# GLYMA_07G115900 (Nucleoside diphosphate kinase) in Glycine max

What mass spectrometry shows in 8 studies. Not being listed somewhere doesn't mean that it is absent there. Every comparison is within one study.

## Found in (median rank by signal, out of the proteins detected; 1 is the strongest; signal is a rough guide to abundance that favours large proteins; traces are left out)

miso (microbial community with Glycine max)	rank 65 of 1200 (1 study)
leaf	rank 120 of 1800 (3 studies, 79 to 240)
tempeh (microbial community with Glycine max)	rank 100 of 1100 (1 study)
root	rank 370 of 5500 (1 study)
soy milk	rank 66 of 160 (1 study)
tofu	rank 280 of 1300 (1 study)
radicle	rank 590 of 3100 (1 study)
leaf (Glycine max with Tetranychus urticae)	rank 310 of 840 (1 study)

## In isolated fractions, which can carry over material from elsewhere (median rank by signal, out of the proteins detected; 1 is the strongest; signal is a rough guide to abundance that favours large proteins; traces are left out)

seed, protein isolate	rank 56 of 220 (1 study)

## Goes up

first trifoliate leaves of soybean (Williams 82) seedlings grown hydroponically; low phosphate vs high phosphate: 2.1x (n=3)
leaves of soybean plants (Glycine max); Tetranychus urticae infestation (21 days) vs not infested: 1.9x (n=3)